**AAE17, Probable acyl-activating enzyme 17, peroxisomal, Arabidopsis thaliana**

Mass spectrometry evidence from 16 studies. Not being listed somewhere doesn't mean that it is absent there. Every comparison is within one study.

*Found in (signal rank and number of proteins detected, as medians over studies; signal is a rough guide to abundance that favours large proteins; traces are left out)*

- cell suspension culture; no. 1600 of 4800 (1 study)
- cultured cells; no. 1500 of 3500 (1 study)
- root; no. 2200 of 6600 (3 studies, 2200 to 3300)
- seed; no. 2600 of 7800 (1 study)
- leaf; no. 2400 of 4300 (1 study)
- mature pollen; no. 2300 of 3700 (1 study)
- seedling; no. 2900 of 5000 (5 studies, 2100 to 3400)
- whole plant; no. 5100 of 7700 (2 studies, 3000 to 7100)

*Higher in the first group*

- Cvi-0 vs Col-0, imbibed seeds, monosomal fraction [seeds of Arabidopsis thaliana accession Cvi-0 vs seeds of Arabidopsis thaliana accession Col-0]: 2× (n=3)
- Cvi-0 vs Col-0, imbibed seeds, polysomal fraction [seeds of Arabidopsis thaliana accession Cvi-0 vs seeds of Arabidopsis thaliana accession Col-0]: 2.3× (n=3)
- carbon starvation vs control with carbon [Arabidopsis thaliana Col-0 plants]: 3× (n=4)
- carbon starvation vs control with carbon, in atg5 knockout [Arabidopsis thaliana plants]: 2.3× (n=4)
- carbon starvation vs control with carbon, in atg7 knockout [Arabidopsis thaliana plants]: 2.8× (n=4)
- carbon starvation vs control with carbon, in atg8 nine-gene mutant [Arabidopsis thaliana plants]: 2.4× (n=4)

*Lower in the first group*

- nitrogen starvation vs control with nitrogen, in atg5 knockout [Arabidopsis thaliana plants]: 2.2× (n=4)